**Sus scrofa C1QB – Complement C1q B chain**

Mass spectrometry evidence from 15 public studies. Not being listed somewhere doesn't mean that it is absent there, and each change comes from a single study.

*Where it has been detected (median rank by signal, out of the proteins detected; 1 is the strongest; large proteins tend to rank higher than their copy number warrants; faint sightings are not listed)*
- lung — #210 of 6100 (1 study)
- blood plasma — #100 of 1000 (1 study)
- blood serum — #130 of 320 (1 study)
- articular cartilage — #260 of 520 (1 study)
- cerebrospinal fluid — #370 of 740 (1 study)
- lung — #1400 of 4600 (1 study)
- breast — #990 of 2200 (1 study)
- longissimus dorsi muscle — #1600 of 5100 (1 study)
- lung upper lobe — #1600 of 2900 (1 study)
- lung lower lobe — #1800 of 3200 (1 study)
- liver — #3000 of 5600 (1 study)

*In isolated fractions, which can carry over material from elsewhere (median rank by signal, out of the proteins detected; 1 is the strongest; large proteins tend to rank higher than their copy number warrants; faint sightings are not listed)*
- seminal plasma, extracellular vesicles — #86 of 1200 (1 study)
- blood plasma, depleted of abundant proteins — #150 of 1100 (1 study)

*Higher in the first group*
- albumin-depleted blood plasma of female Göttingen minipigs; 10 days after 2.1 Gy total body irradiation vs before irradiation: 1.7x (n=11)
- skeletal muscle (tibialis cranialis) of 3.5-month-old pigs; Duchenne muscular dystrophy model (DMD exon 52 deletion) vs wild type: 3.5x (n=3)

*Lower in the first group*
- blood plasma of female Yorkshire pigs depleted of abundant proteins, 36 h into the experiment; abdominal sepsis with early APRV vs sham laparotomy: 1.9x (n=4)
- longissimus dorsi muscle of small-body Lijiang pigs; 6 months vs 0 months old, small-body Lijiang pigs: 2.2x (n=3)
- lung biopsies of anaesthetised Yorkshire pigs; endpoint after lavage and harmful ventilation vs before injury: 4.8x (n=2)

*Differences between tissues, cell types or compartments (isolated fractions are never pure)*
- gastrointestinal mucus of adult pig; jejunum vs proximal colon: 1.5x lower (n=3)